## Drosophila melanogaster mRpS30 – GH05406p

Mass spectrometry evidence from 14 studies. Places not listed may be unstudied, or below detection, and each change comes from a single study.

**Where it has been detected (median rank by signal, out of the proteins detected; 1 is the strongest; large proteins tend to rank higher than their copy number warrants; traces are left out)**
• flight muscle [no. 300 of 2200 (1 study)]
• embryo [no. 890 of 1600 (1 study)]
• larva [no. 1700 of 5100 (2 studies, 1600 to 1800)]
• head [no. 2000 of 5300 (3 studies, 1800 to 2300)]
• whole body [no. 2000 of 4900 (2 studies, 1100 to 2900)]
• testis [no. 2400 of 5700 (1 study)]
• prepupa [no. 2600 of 6900 (1 study)]
• S2R+ cells [no. 2100 of 4200 (1 study)]

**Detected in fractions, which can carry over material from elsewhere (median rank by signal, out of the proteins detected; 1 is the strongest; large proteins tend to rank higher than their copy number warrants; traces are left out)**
• L2-4 cells, membranes [no. 940 of 3900 (1 study)]

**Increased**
• P. entomophila infection (6 h) vs uninfected [dissected guts of adult male Drosophila melanogaster]: 1.9-fold (n=5)
• P. entomophila infection (16 h) vs uninfected [dissected guts of adult male Drosophila melanogaster]: 2-fold (n=5)
• P. entomophila infection (16 h) vs uninfected [dissected guts of adult female Drosophila melanogaster]: 1.5-fold (n=5)
• heterozygous dilp1 mutation vs mtDNA mutator alone [whole third instar Drosophila melanogaster larvae]: 1.6-fold (n=4)

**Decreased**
• POLγ exonuclease-deficient mtDNA mutator vs tamas wild-type control [whole third instar Drosophila melanogaster larvae]: 1.7-fold (n=4)

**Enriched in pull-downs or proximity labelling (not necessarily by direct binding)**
• UV crosslinked vs non-crosslinked [oligo-dT polyA+ RNA pull-downs from Drosophila S2 cells]: 3.2-fold (n=3)

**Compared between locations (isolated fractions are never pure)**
• jump muscle vs flight muscle [Drosophila melanogaster]: 2.4-fold lower (n=2)